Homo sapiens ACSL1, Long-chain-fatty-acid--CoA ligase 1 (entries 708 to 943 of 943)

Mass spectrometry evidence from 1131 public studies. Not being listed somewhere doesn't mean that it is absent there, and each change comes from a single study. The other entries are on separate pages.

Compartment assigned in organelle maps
mitochondrion [MRC-5 cells]
endoplasmic reticulum [HEK293 cells, SGBS adipocytes]
cytosol (UniProt gives mitochondrion and peroxisome) [SGBS preadipocytes]

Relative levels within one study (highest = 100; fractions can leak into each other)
pleura cancer cell lines 100, skin cancer cell lines 81, breast cancer cell lines 69, liver cancer cell lines 68, down to bone cancer cell lines 21
PC-3 cells 100, RERF-LC-KJ cells 72, ABC-1 cells 21
hCMEC/D3 cells crude membranes 100, hCMEC/D3 cells plasma membrane 99, HBMEC/ciB cells crude membranes 52, HBMEC/ciB cells plasma membrane 34
HCC70 cells 100, HCC1569 cells 96, SK-BR-3 cells 77, HCC1937 cells 63, down to LCC2 cells 30
HCC1419 cells 100, SUM149PT cells 41, T47D cells 40, BT-20 cells 39, down to CAL-51 cells 21
hepatocytes 100, Kupffer cells 8, hepatic stellate cells 1, liver sinusoidal endothelial cells 1
left ventricle 100, left atrium 49, right atrium 30
foreskin fibroblasts 100, induced pluripotent stem cells 28, embryoid bodies 15
RKO cells 100, HT-29 cells 65, induced pluripotent stem cells 23
foreskin fibroblasts 100, embryonic stem cells 33, embryoid bodies 31
foreskin fibroblasts 100, embryoid bodies 70, embryonic stem cells 44
EBV B lymphoblastoid cells cell surface 100, KOPN-8 cells cell surface 39, TOM-1 cells cell surface 20, RS4;11 cells cell surface 17, down to SEM cells cell surface 16
MM6 cells 100, Mono-Mac-6 cells 86, OCI-AML3 cells 58, PL-21 cells 48, down to KG-1a cells 3
SK-MEL-3 cells 100, SK-MEL-1 cells 92, SH-4 cells 59, G-361 cells 46, down to RPMI-7951 cells 11
KOPN-8 cells 100, COG-LL-356h cells 86, CCRF-SB cells 83, TANOUE cells 52, down to DND-41 cells 10
lung alveoli 100, fibroblastic foci 29, mature scar 23
NUGC cells 100, MKN cells 78
HUVEC 100, iPSC-derived endothelial cells 22, induced pluripotent stem cells 12
HEK293T cells 100, CAL-33 cells 62, Jurkat cells 46, SK-N-AS cells 29
adipocytes 100, white adipose tissue 46, stromal vascular fraction 6
RPE1 cells 100, U2OS cells 89, HEK293T cells 64, HCT116 cells 45
HepG2 cells 100, HuH-1 cells 85, HuH-6 cells 82, SNU-387 cells 60, down to HLF cells 1
SK-MEL-2 cells 100, MCF7 cells 73, K562 cells 66, SK-MEL-147 cells 63, down to Jurkat cells 24
HPAC cells 100, PANC-1 cells 66, MIA PaCa-2 cells 64, Panc 10.05 cells 57, down to AsPC-1 cells 22
LNCaP cells 100, HepG2 cells 66, HEK293 cells 30, RKO cells 24, down to U2OS cells 8
HepG2 cells 100, HuH-1 cells 85, Huh-6 cells 82, SNU-387 cells 59, down to HLF cells 1
SK-OV-3 cells 100, JHOC-5 cells 99, CaOV3 cells 81, IGROV1 cells 74, down to A2780 cells 14
NOMO-1 cells 100, K562 cells 44, MOLM-16 cells 16
MCF10A cells 100, MDA-MB-231 cells 12, BT-549 cells 7
fractions of HEK293T cells: REEP5-positive ER membrane vesicles 100, microsomes 27, whole 18
fractions of MDA-MB-231 cells: blebbisomes 100, motile vesicles 92, large extracellular vesicles 86, small extracellular vesicles 39

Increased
human 22Rv1 prostate cancer cells; PeS-9 (4 µM, 48 h) vs DMSO vehicle: 1.5-fold (n=3)
human A431 epidermoid carcinoma cells; gefitinib (48 h) vs untreated, both with control siRNA: 1.4-fold (n=3)
human A431 epidermoid carcinoma cells; gefitinib (48 h) vs untreated, both with BCL6 siRNA: 1.3-fold (n=3)
human A549 lung adenocarcinoma cells; dexamethasone (1 µM, 48 h) vs untreated: 4.5-fold (n=4)
ascending colon biopsies from pediatric patients; Crohn's disease affected area vs control: 2.5-fold (n=32)
primary B cells isolated from human peripheral blood and cultured; EBV infection (2 days) vs uninfected: 1.3-fold (n=3)
primary B cells isolated from human peripheral blood and cultured; EBV infection (4 days) vs uninfected: 1.4-fold (n=3)
primary B cells isolated from human peripheral blood and cultured; EBV infection (7 days) vs uninfected: 1.5-fold (n=3)
primary B cells isolated from human peripheral blood and cultured; EBV infection (14 days) vs uninfected: 2-fold (n=3)
primary B cells isolated from human peripheral blood and cultured; EBV infection (28 days) vs uninfected: 2.2-fold (n=3)
chromatin fraction of human BLaER1 cells; 24 h after induction vs uninduced, both DMSO vehicle: 5.2-fold (n=3)
chromatin fraction of human BLaER1 cells; ML-792 (SUMOi) vs DMSO, 24 h after induction: 2.4-fold (n=3)
purified blood neutrophil granulocytes from humans; leukocyte adhesion deficiency vs healthy: 1.5-fold (n=3)
human bone marrow-derived mesenchymal stromal cells expanded in culture; adipogenic differentiation (14 days) vs undifferentiated: 18-fold (n=5)
human BT474 breast cancer cells; 20 µM E2 vs untreated: 2.6-fold (n=4)
human cerebral organoids derived from stem cells; day 70 vs day 0 of differentiation: 1.4-fold (n=4)
human cerebral organoids derived from stem cells; day 120 vs day 0 of differentiation: 1.3-fold (n=4)
primary chronic lymphocytic leukemia B cells from peripheral blood of patients, cultured ex vivo; 48 h after BCR stimulation vs before stimulation: 1.6-fold (n=6)
primary chronic lymphocytic leukemia B cells from peripheral blood of patients, cultured ex vivo; 96 h after BCR stimulation vs before stimulation: 2-fold (n=6)
differentiated epithelial cells of human colon organoids grown in vitro vs stem cells of human colon organoids grown in vitro; differentiated cells vs stem cells: 1.9-fold (n=3)
10-week cortical organoids differentiated from human induced pluripotent stem cells vs human induced pluripotent stem cells (UCLiOO017-A-1 line); cortical organoids (IDMA medium) vs undifferentiated iPSCs: 4.9-fold (n=3)
10-week cortical organoids differentiated from human induced pluripotent stem cells vs human induced pluripotent stem cells (UCLiOO017-A-1 line); cortical organoids (BrainPhys medium) vs undifferentiated iPSCs: 6.3-fold (n=3)
adipocytes differentiated in culture from stromal vascular fraction cells of human subcutaneous adipose tissue; rosiglitazone vs solvent control: 51-fold (n=7)
embryoid bodies differentiated from human HS980 embryonic stem cells vs human HS980 embryonic stem cells; embryoid body differentiation vs undifferentiated stem cells: 1.6-fold (n=3)
normal human epidermal keratinocytes cultured from neonatal foreskin; Q-VD-OPh vs DMSO vehicle: 1.6-fold (n=3)
human H1944 lung adenocarcinoma cells grown after hormone deprivation; hydrocortisone (2.75 µM, 48 h) vs vehicle: 3.6-fold (n=3)
human HCT116 colorectal cancer cells; CSC-enriched spheroids in serum-free 3D culture vs adherent parental cells in serum-containing medium: 2.4-fold (n=3)
mitochondria isolated from human HEK293 cells; GTPBP8 knockout vs wild type: 2.6-fold (n=3)
human HEK293T cells; DMAC1 knockout vs wild type: 1.6-fold (n=3)
human HFF-1 foreskin fibroblasts; HCMV infection (72 h) vs mock, in ZAP knockout cells: 1.8-fold (n=4)
human HL-60 cells; ATRA (10 µM, 72 h) vs no ATRA, wild type: quantified only in WT 72 h ATRA (n=2)
human HL-60 clone 15 cells; sodium butyrate (0.5 mM, 5 days) vs undifferentiated: 1.6-fold (n=4)
human Huh7.5 hepatoma cells transduced with lentivirus; dengue virus 2 infection vs mock, in empty-vector control cells: 2.2-fold (n=5)
human IMR-32 neuroblastoma cells stably transduced with shRNA lentivirus; PHLDA1 silencing vs control shRNA: 1.6-fold (n=5)
induced hepatocytes differentiated from human iPSCs in culture vs human induced pluripotent stem cells; induced hepatocytes vs iPSCs, both control: 11-fold (n=5)
human hiPSC-derived Ngn2-induced neurons vs human hiPSCs; Ngn2-induced neurons (18 days) vs hiPSCs: 45-fold (n=2)
H9 human embryonic stem cells differentiating into induced neurons by NGN2 induction; day 2 vs day 0 of neuronal differentiation: 1.7-fold (n=2)
H9 human embryonic stem cells differentiating into induced neurons by NGN2 induction; day 4 vs day 0 of neuronal differentiation: 1.5-fold (n=2)
H9 human embryonic stem cells differentiating into induced neurons by NGN2 induction; day 6 vs day 0 of neuronal differentiation: 1.4-fold (n=2)
H9 human embryonic stem cells differentiating into induced neurons by NGN2 induction; day 8 vs day 0 of neuronal differentiation: 1.5-fold (n=2); this study has 2 more such comparisons
human iPSC-derived NGN2-induced glial-free excitatory neurons (igNeurons) differentiated from iPSCs; day 40 neurons vs undifferentiated iPSCs: 2.4-fold (n=3)
human iPSC-derived cells carrying doxycycline-inducible NGN2, cultured feeder-free; day 7 of neuronal induction vs undifferentiated iPSCs: 15-fold (n=3)
human iPSC-derived cells carrying doxycycline-inducible NGN2, cultured feeder-free; day 14 of neuronal induction vs undifferentiated iPSCs: 14-fold (n=3)
human iPSC-derived cardiomyocytes; day 60 vs day 5 of maturation, wild type: 23-fold (n=3)
human induced pluripotent stem cells differentiated into keratinocytes in culture; day 17 of differentiation vs day 0: 10-fold (n=5)
macrophages differentiated from human induced pluripotent stem cells; IFNγ plus LPS (48 h) vs untreated: 4.7-fold (n=3)
macrophages differentiated from human induced pluripotent stem cells; IFNγ plus LPS vs IL-4 (48 h): 5-fold (n=3)
human iPSC-derived macrophages (KOLF2 line) differentiated in culture; LPS (24 h) vs unstimulated: 3.2-fold (n=3)
human iPSC-derived microglia from healthy control lines; LPS (100 ng/ml, 24 h) vs untreated: 2.5-fold (n=2, technical repeats)
human KOLF2.1J iPSCs differentiated into neurons in culture; day 3 of neuronal differentiation vs undifferentiated iPSCs: 3-fold (n=5)
human KOLF2.1J iPSCs differentiated into neurons in culture; day 7 of neuronal differentiation vs undifferentiated iPSCs: 9.7-fold (n=5)
human KOLF2.1J iPSCs differentiated into neurons in culture; day 10 of neuronal differentiation vs undifferentiated iPSCs: 7.5-fold (n=5)
human KOLF2.1J iPSCs differentiated into neurons in culture; day 14 of neuronal differentiation vs undifferentiated iPSCs: 6.7-fold (n=5); this study has 2 more such comparisons
human NGN3-inducible iPSC-derived neurons (NGN3m line) differentiated in culture; day 3 vs day 0 of doxycycline-induced NGN3 differentiation: 1.5-fold (n=3)
human NGN3-inducible iPSC-derived neurons (NGN3m line) differentiated in culture; day 5 vs day 0 of doxycycline-induced NGN3 differentiation: 6.8-fold (n=3)
human NGN3-inducible iPSC-derived neurons (NGN3m line) differentiated in culture; day 5 vs day 3 of doxycycline-induced NGN3 differentiation: 4.4-fold (n=3)
human Ff-I01 iPSCs differentiated into hepatocyte-like cells in 2D culture; day 4 of differentiation vs day 0 iPSCs: 4.6-fold (n=2)
human Ff-I01 iPSCs differentiated into hepatocyte-like cells in 2D culture; day 7 of differentiation vs day 0 iPSCs: 13-fold (n=3)
human Ff-I01 iPSCs differentiated into hepatocyte-like cells in 2D culture; day 9 of differentiation vs day 0 iPSCs: 5.8-fold (n=3)
human Ff-I01 iPSCs differentiated into hepatocyte-like cells in 2D culture; day 11 of differentiation vs day 0 iPSCs: 6.6-fold (n=3); this study has 3 more such comparisons
human JeKo-1 mantle cell lymphoma cells with CRISPR activation; CTL019 CAR-T cells (3 days) vs no CAR-T cells, non-targeting control: 2-fold (n=3)
human K562 cells with SNORD127 gene inactivated; PMA vs untreated, in SNORD127-inactivated cells: 2.4-fold (n=3)
human K562 cells with SNORD98 gene inactivated; PMA vs untreated, in SNORD98-inactivated cells: 2.3-fold (n=4)
human K562 cells with SNORD91A gene inactivated; PMA vs untreated, in SNORD91A-inactivated cells: 2.3-fold (n=4)
adjacent non-tumour kidney tissue from patients with chromophobe renal cell carcinoma; chromophobe renal cell carcinoma tumour vs adjacent healthy kidney tissue: 1.6-fold (n=10)
immortalized human KM155C25 skeletal muscle satellite cells; differentiation day 1 (24 h) vs proliferating myoblasts (day -1): 1.4-fold (n=3)
immortalized human KM155C25 skeletal muscle satellite cells; differentiation day 2 (48 h) vs proliferating myoblasts (day -1): 1.4-fold (n=3)
immortalized human KM155C25 skeletal muscle satellite cells; differentiation day 3 (72 h) vs proliferating myoblasts (day -1): 1.6-fold (n=3)
immortalized human KM155C25 skeletal muscle satellite cells; differentiation day 4 (96 h) vs proliferating myoblasts (day -1): 1.9-fold (n=3)
fresh-frozen tumour tissue from patients with liver or bile duct cancers; hepatocellular carcinoma vs intrahepatic cholangiocarcinoma on normal liver: 13-fold (n=6)
human LNCaP prostate cancer cells grown in 2D culture; bicalutamide-resistant vs parental: 2-fold (n=3)
human LNCaP prostate cancer cells grown as 3D organoids in matrix; bicalutamide-resistant vs parental: 1.8-fold (n=4)
human LNCaP prostate cancer cells grown as 3D organoids in matrix; apalutamide-resistant vs parental: 1.7-fold (n=4)
human LNCaP cells; compound T (48 h) vs DMSO: 1.6-fold (n=3)
monocyte-derived myeloid cells from healthy human blood donors vs monocytes from healthy human blood donors; M1 macrophages vs monocytes: 5.3-fold (n=3)
monocyte-derived myeloid cells from healthy human blood donors vs monocytes from healthy human blood donors; M2 macrophages vs monocytes: 2.6-fold (n=3)
human mesenchymal stem cells during induced adipogenic differentiation; day 2 vs day 0 of adipogenic induction, no inhibitor: 2.7-fold (n=3)
human MO3.13 oligodendroglial cell line; PMA vs untreated: 1.9-fold (n=3)
in vitro polarized macrophages derived from blood monocytes of healthy donors; M1 polarization (LPS + IFN-gamma) vs M2 polarization (IL-4 + IL-13): 1.9-fold (n=3)
human primary myoblasts from quadriceps muscle; Zika virus Pf13 (48 h) vs mock-infected: quantified only in Pf13 48 h (n=3)
primary human myotubes differentiated in culture from skeletal muscle myoblasts in serum-free medium; IGF1 supplementation vs none, day 3 of differentiation: 2.4-fold (n=4)
primary human myotubes differentiated in culture from skeletal muscle myoblasts in serum-free medium; IGF1 supplementation vs none, day 5 of differentiation: 2-fold (n=4)
primary human myotubes differentiated in culture from skeletal muscle myoblasts in serum-free medium; IGF1 supplementation vs none, day 7 of differentiation: 1.9-fold (n=4)
primary human myotubes differentiated in culture from skeletal muscle myoblasts in serum-free medium; IGF1 supplementation vs none, day 8 of differentiation: 1.7-fold (n=4); this study has 4 more such comparisons
human pancreatic ductal adenocarcinoma cells; sotorasib plus JWJ-01-306 vs sotorasib alone (3 days): 2.1-fold (n=3)
human pancreatic ductal adenocarcinoma cells; JWJ-01-306 (5 days) vs DMSO: 2.1-fold (n=3)
human pancreatic ductal adenocarcinoma cells; sotorasib plus JWJ-01-306 vs sotorasib alone (5 days): 3.1-fold (n=3)
human PaTu-8902 pancreatic cancer cells; 500 nM brequinar (7 days) vs DMSO: 1.9-fold (n=3)
human PaTu-8902 pancreatic cancer cells; 5 uM brequinar (7 days) vs DMSO: 1.9-fold (n=3)
human PC-3 prostate cancer cells; long-term zinc treatment vs untreated: 1.7-fold (n=3)
orthotopic tumours from human LNCaP prostate cancer cells grown in the prostate of male nude mice; castration-resistant LNCaP-AI vs hormone-naive LNCaP tumours: 3-fold (n=3)
orthotopic tumours from human VCaP prostate cancer cells grown in the prostate of male nude mice; castration-resistant VCaP-CR vs hormone-naive VCaP tumours: 2.4-fold (n=3)
human RC-K8 lymphoma cell clones; ZNF217 knockout vs wild type: 1.7-fold (n=4)
human SH-SY5Y neuroblastoma cells; FT671 vs DMSO, undifferentiated: 2.3-fold (n=3)
human SH-SY5Y neuroblastoma cells; differentiation for 10 days vs undifferentiated, wild type: 1.8-fold (n=3)
vastus lateralis skeletal muscle of adult women; long-term endurance training vs untrained, in women: 1.3-fold (n=8)
full-thickness skin biopsies from leg wounds of healthy older adults; 2 days after wounding vs 1 day after wounding: 1.8-fold (n=14)
full-thickness skin biopsies from leg wounds of healthy older adults; 7 days after wounding vs 1 day after wounding: 1.3-fold (n=14)
sonicate fluid from arthroplasty components removed at revision surgery from people; periprosthetic joint infection vs non-infectious arthroplasty failure: 1.5-fold (n=24)
human SU-DHL-6 diffuse large B cell lymphoma cells; DOT1L inhibitor plus EZH2 inhibitor vs DMSO: 1.7-fold (n=4)
human SW1222 colorectal cancer cells; hypoxia vs normoxia, both at pH 6.4: 1.5-fold (n=3)
human SW480 colorectal cancer cells; miR-497-5p mimic vs negative control mimic: 1.6-fold (n=3)
in vitro stimulated primary human T cells; chronic vs acute stimulation at day 6: 2.1-fold (n=3)
in vitro stimulated primary human T cells; chronic vs acute stimulation at day 8: 2.3-fold (n=3)
undifferentiated human THP-1 monocytic cells; 20 nm ammonium gold nanoparticles (15 µg/mL, 24 h) vs untreated: 1.6-fold (n=3)
human THP-1 cells; Semliki Forest virus infection vs mock: 2.2-fold (n=4)
human THP-1 monocytic cells; interferon alpha (10 ng/mL, 16 h) vs untreated: 1.3-fold (n=3)
PMA-differentiated human THP-1 cells expressing dCas9-KRAB (CRISPRi); LPS (100 ng/ml, 8 h) vs unstimulated: 1.6-fold (n=6)
PMA-differentiated human THP-1 macrophages vs human THP-1 cells; PMA-differentiated M0 macrophages vs undifferentiated THP-1 monocytes: 5.9-fold (n=3)
human U-2 OS osteosarcoma cells; CPSF6 knockdown vs non-silencing control, both at 39 °C: 1.8-fold (n=4)
human UM-Chor1 chordoma cells expressing Cas9; TBXT-inhibiting DARPin D4 vs control DARPin E3_5, both with non-targeting sgRNA: 1.9-fold (n=3)
human UM-Chor1 chordoma cells expressing Cas9; TBXT-inhibiting DARPin D4 vs control DARPin E3_5, both with IGFBP3 knockout: 1.6-fold (n=3)
human UOK257 renal carcinoma cells; FLCN-deficient vs FLCN-reconstituted: 4.9-fold (n=2)
human WaGa Merkel cell carcinoma cells; TA shRNA knockdown vs wild type (10 days): 1.5-fold (n=3)

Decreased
human 22Rv1 prostate cancer cells vs human RWPE-1 benign prostate epithelial cells; 22Rv1 prostate cancer cells vs benign RWPE-1 cells, both in MEM: 4.7-fold (n=3)
surgically resected breast tissue from patients with triple-negative breast cancer; triple-negative breast tumor vs matched adjacent non-tumor tissue: 3.9-fold (n=9)
human BT-549 breast cancer cells vs human MCF-10A breast epithelial cells; BT-549 triple-negative breast cancer cells vs non-tumorigenic MCF-10A cells: 14-fold (n=9)
human C3A hepatocellular carcinoma cells; 3D culture vs 2D culture: 2.7-fold (n=3)
colorectal cancer patient-derived organoid cells expanded in culture; interferon gamma (600 ng/ml, 48 h) vs DMSO vehicle control: 1.6-fold (n=3)
embryoid bodies differentiated from human hi12 iPSCs vs human hi12 induced pluripotent stem cells; embryoid bodies vs iPSCs: 1.8-fold (n=3)
laser-microdissected epithelial cells from human fallopian tube lesions and high-grade serous carcinoma; invasive carcinoma vs FOXJ1-negative epithelium: 1.7-fold (n=6)
human HCC827 lung adenocarcinoma cells; gefitinib-resistant HCC827/GR vs parental HCC827: 2.5-fold (n=3)
human Hep3B hepatoma cells with endogenous PNPLA3 (HiBiT-tagged); PNPLA3-I148M vs wild-type PNPLA3: 2.2-fold (n=8)
human Hep3B hepatoma cells with endogenous PNPLA3 (HiBiT-tagged); PNPLA3-I148M vs wild-type PNPLA3, both treated with oleic acid for 16 h: 2.2-fold (n=8)
hepatic progenitor cells (day 9 of differentiation) derived from human embryonic stem cells; HNF4A DNA-binding domain deletion vs wild type, at day 9: quantified only in Day 9 WT (n=4)
hepatic progenitor cells (day 9 of differentiation) derived from human embryonic stem cells; HNF4A SUMO consensus motif mutant (K365R, D367A) vs wild type, at day 9: 1.7-fold (n=4)
immature hepatocytes (day 16 of differentiation) derived from human embryonic stem cells; HNF4A DNA-binding domain deletion vs wild type, at day 16: 3.9-fold (n=4)
human induced pluripotent stem cells 201B7 vs human dermal fibroblasts HDF1388 in culture; iPSC 201B7 vs parental dermal fibroblasts: 4.2-fold (n=3)
human induced pluripotent stem cells differentiated into keratinocytes in culture; passage 0 vs day 17 of differentiation: 1.6-fold (n=5)
human K029A melanoma cells; chronic BRAF-inhibitor resistant vs parental, both DMSO-treated: 9.3-fold (n=3)
kidney organoids differentiated from human induced pluripotent stem cells; day 34 vs day 22 of differentiation: 2.2-fold (n=3)
left ventricular myocardium of human hearts; HFrEF without right ventricular dysfunction vs non-failing donor hearts: 1.6-fold (n=10)
left ventricular myocardium of human hearts; HFrEF with right ventricular dysfunction vs non-failing donor hearts: 1.7-fold (n=10)
liver tissue from patients with hepatocellular carcinoma; hepatocellular carcinoma tumor vs adjacent non-tumor tissue: 4.4-fold (n=124)
liver tissue of hepatocellular carcinoma patients; hepatocellular carcinoma tumor vs matched adjacent non-tumor tissue: 3.8-fold (n=8)
formalin-fixed paraffin-embedded liver tissue from patients with hepatocellular carcinoma; lymphocyte-rich hepatocellular carcinoma vs adjacent normal tissue: 2.8-fold (n=13)
immune cell-depleted cell pellets (tumor, hepatocyte and stromal cells) from liver tissue of patients with hepatocellular carcinoma; hepatocellular carcinoma tumor vs adjacent non-tumorous liver: 2.5-fold (n=29)
RIPA-soluble protein fraction of human liver tissue; severe alcohol-related hepatitis vs healthy liver: 3.3-fold (n=11)
RIPA-insoluble protein fraction of human liver tissue; severe alcohol-related hepatitis vs healthy liver: 1.8-fold (n=11)
RIPA-insoluble protein fraction of human liver tissue; severe alcohol-related hepatitis vs alcohol-related cirrhosis: 1.8-fold (n=11)
membrane proteins from human lung adenocarcinoma cell lines; CL1-5 cell line vs CL1-0 cell line: 1.6-fold (n=3)
FACS-sorted green-labelled human M1B26 cells (transformed MCF10A derivative) vs FACS-sorted red-labelled human MCF10A breast epithelial cells; transformed M1B26 cells vs MCF10A cells: 1.9-fold (n=5)
human macrophages cultured on type I collagen; M2a vs M1 polarization, both in 2D culture: 3.1-fold (n=2)
human MCF10A cells; TGF-β1 (10 days) vs untreated: 1.4-fold (n=2)
human MCF7 breast cancer cells; long-term estrogen-deprived (LTED) vs parental, both serum-starved and unstimulated: 4.4-fold (n=3)
human MCF7 breast cancer cells; long-term estrogen-deprived (LTED) cells in their own estrogen-free medium vs parental cells in normal medium: 4.9-fold (n=3)
human MCF7 breast cancer cells; long-term estrogen deprivation vs parental regular medium: 4.7-fold (n=3)
human MDA-MB-231 breast cancer cells vs human MCF-10A breast epithelial cells; MDA-MB-231 triple-negative breast cancer cells vs non-tumorigenic MCF-10A cells: 7.9-fold (n=9)
primary human monocyte-derived macrophages differentiated in vitro from blood CD14+ monocytes; M2a (M-CSF, then IL-4 and IL-13) vs M1 (GM-CSF, then LPS and IFN-γ): 5-fold (n=4)
immortalized human skeletal muscle cells (7304.1 line) in differentiation medium; USP18 knockdown vs control siRNA, both in differentiation medium: 1.6-fold (n=3)
pancreatic cells differentiated in vitro from human embryonic stem cell line HUES8; day 59 duct-like organoids vs day 13 pancreatic progenitors: 1.4-fold (n=3)
human PC3 prostate cancer cells vs human RWPE-1 benign prostate epithelial cells; PC3 prostate cancer cells vs benign RWPE-1 cells, both in MEM: 6.1-fold (n=3)
neurons differentiated from human pluripotent stem cells; fragile X syndrome vs control: 2-fold (n=4)
right ventricular myocardium of human hearts; HFrEF with right ventricular dysfunction vs non-failing donor hearts: 1.6-fold (n=10)
human SK-BR-3 breast cancer cells; lapatinib plus human serum vs lapatinib alone: 1.5-fold (n=2)
visceral abdominal adipose tissue of adults; severe obesity vs non-obese controls: 1.8-fold (n=16)

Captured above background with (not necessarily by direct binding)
neutravidin pull-downs of biotinylated proteins from human adipocytes differentiated in culture from adipose-derived progenitor cells; PLIN1-APEX2 labeling vs negative control without H2O2, both with forskolin: 15-fold (n=3)
GFP pull-downs from human cultured epithelial cells; TXNDC15-GFP pull-down vs control IP: 13-fold (n=2)
anti-V5 nanobody pull-downs from Toxoplasma gondii ME49-infected human foreskin fibroblasts; V5-MOSPD2 pull-down vs untagged control pull-down: quantified only in V5-MOSPD2 bait (n=2)
APEX2 proximity-labelling streptavidin pull-downs from human HEK293 Flp-In T-REx cells; APEX2-ULK1 vs APEX2 alone, both with non-targeting siRNA: 4.8-fold (n=3)
APEX2 proximity-labelling streptavidin pull-downs from human HEK293 Flp-In T-REx cells; APEX2-ULK1 vs APEX2 alone, both with FIP200 siRNA: 3-fold (n=3)
anti-FLAG pull-downs of mitochondria from human HEK293 Flp-In T-REx cells; FLAG-TOM20 pull-down vs control pull-down: 3.7-fold (n=4)
Af1521 macrodomain pull-downs from human HEK293T cells expressing YFP-PARP14 vs empty control-bead pull-downs from human HEK293T cells expressing YFP-PARP14; Af1521 beads vs empty beads, with wild-type PARP14 expressed: quantified only in WT Af1521 (n=5, technical repeats)
anti-FLAG pull-downs from mitochondria of human HEK293T cells; TOMM22-FLAG pull-down vs empty vector pull-down: 2.9-fold (n=4)
anti-FLAG pull-downs from mitochondria of human HEK293T cells; TOMM22-FLAG pull-down vs empty vector pull-down, both after tBu-PhoX crosslinking: 30-fold (n=5)
anti-FLAG pull-downs from human MDA-MB-231 cells; Flag-UBL3 pull-down vs Flag empty vector: 8.4-fold (n=3)
anti-FLAG pull-downs from human MDA-MB-231 cells; Flag-UBL3 pull-down vs Flag-UBL3 C113/114A mutant pull-down: 7.7-fold (n=3)
TNF receptor complexes pulled down with TNF from human melanoma cells; biotinylated TNF pulldown vs unlabeled TNF control: 2-fold (n=3)
KMT2A-rearranged B-cell precursor acute lymphoblastic leukemia patient-derived xenograft cells isolated from spleens of NSG mice; surface biotinylation pull-down vs non-biotinylated control: 4-fold (n=11)
anti-GFP nanobody pull-downs from nuclear extracts of human U2OS cells; YFP-PML pull-down vs wild-type control pull-down, both untreated: quantified only in YFP-PML untreated (n=4)
APEX2 proximity-labelling streptavidin pull-downs from human U2OS Flp-In T-REx cells expressing mitochondria-anchored FRB-FIS1; APEX2-ULK1 wild type vs APEX2 alone, both tethered to mitochondria: 5-fold (n=3)
APEX2 proximity-labelling streptavidin pull-downs from human U2OS Flp-In T-REx cells expressing mitochondria-anchored FRB-FIS1; APEX2-ULK1-K46I vs APEX2 alone, both tethered to mitochondria: 6.4-fold (n=3)
surface-biotinylated proteins from human U-87 MG glioblastoma cells; biotin-labelled surface pull-down vs no-biotin control: quantified only in U87 biotin (n=3)
streptavidin pull-downs of biotinylated proteins from human WM164 melanoma cells expressing TurboID; TurboID-MAFG proximity labeling vs TurboID-NLS control: 2.4-fold (n=3)

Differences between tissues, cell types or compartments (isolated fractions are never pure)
Homo sapiens; embryonal carcinoma cells vs foreskin fibroblasts: quantified only in Fibroblasts (n=3)
Homo sapiens extracellular vesicles; adipocyte-fraction EVs vs stromal vascular fraction EVs: 54-fold higher (n=11)
Homo sapiens; primary adipocytes vs stromal vascular fraction: 15-fold higher (n=7)
archival FFPE triple-negative breast cancer tissue, laser-microdissected cellular neighborhoods; immune-enriched vs tumor-enriched cellular neighborhood: 4.4-fold higher (n=4)
Homo sapiens CD4+ T cells; membrane/organelle fraction vs cytosol, resting cells: 4.1-fold higher (n=3)
Homo sapiens; embryonic stem cells vs foreskin fibroblasts: quantified only in Fibroblasts (n=3)
laser-capture microdissected formalin-fixed lung tissue from humans; fibroblastic foci vs IPF alveoli: 3.7-fold lower (n=12)
Homo sapiens; fibroblasts vs iPSCs: 3.6-fold higher (n=3)
Homo sapiens; foreskin fibroblasts vs H9 embryonic stem cells: 3-fold higher (n=3)
Homo sapiens; foreskin fibroblasts vs HS980 embryonic stem cells: 2.3-fold higher (n=3)
Homo sapiens plasma membrane; HBMEC/ciB vs hCMEC/D3 plasma membrane: 2.6-fold lower (n=3)
Homo sapiens; HCT116 vs HCT15 cells, both with BSA vehicle: 2.4-fold lower (n=6)
human HEK293T cells expressing cleavable epitope-tagged REEP5; microsomes vs cell lysate: 1.4-fold higher (n=3)
Homo sapiens; hepatic stellate cells vs hepatocytes: 130-fold lower (n=3)
Homo sapiens; HepG2 cells vs PH5CH hepatocytes: 6.2-fold higher (n=3)
Homo sapiens; HT-29 cells vs iPSCs: 2.8-fold higher (n=3)
Homo sapiens; Huh-7 Lunet hepatoma cells vs HEK293 cells: quantified only in Huh-7 Lunet (n=4)
Homo sapiens; HUVECs vs iPSCs: 7.1-fold higher (n=3)
Homo sapiens; hiPS cells vs HEK293 cells, both carrying inducible KRAB-dCas9: 22-fold lower (n=3)
Homo sapiens; liver sinusoidal endothelial cells vs hepatocytes: 520-fold lower (n=3)
Homo sapiens; low-density vs normal-density neutrophils, both from G-CSF-treated donors: 2.6-fold lower (n=6)
Homo sapiens; low-density vs normal-density neutrophils, both after surgery: 4.1-fold lower (n=4)
extracellular vesicles from human MDA-MB-231 breast cancer cells; MoVes vs small EVs: 2.4-fold higher (n=3)
Homo sapiens; RKO cells vs iPSCs: 4.3-fold higher (n=3)
Homo sapiens cell surface; RS4;11 B-ALL cells vs EBV B lymphoblastoid cells: 6-fold lower (n=3)
Homo sapiens; whole adipose tissue vs stromal vascular fraction: 7.2-fold higher (n=7)

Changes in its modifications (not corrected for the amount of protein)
K207 ubiquitylation (GlyGly on lysine) (P33121): left atrial appendage tissue of patients undergoing cardiac valve surgery; atrial fibrillation vs sinus rhythm: 1.7-fold higher (n=3)
S620 phosphorylation (P33121): differentiated human SGBS adipocytes at day 12; 2 µM rosiglitazone vs solvent control: quantified only in rosiglitazone (n=4)